# AP1M1 (AP-1 complex subunit mu-1) in Chlorocebus sabaeus [A0A0D9R0D8]

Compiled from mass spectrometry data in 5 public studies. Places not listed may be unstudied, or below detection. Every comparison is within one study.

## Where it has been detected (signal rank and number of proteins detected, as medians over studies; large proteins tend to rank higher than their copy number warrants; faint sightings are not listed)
COS-7 cells  rank 1200 of 7900 (1 study)
Vero E6 cells (Chlorocebus sabaeus with Severe acute respiratory syndrome coronavirus 2)  rank 1200 of 4300 (4 studies, 940 to 2400)
Vero E6 cells  rank 1600 of 5100 (2 studies, 1100 to 2100)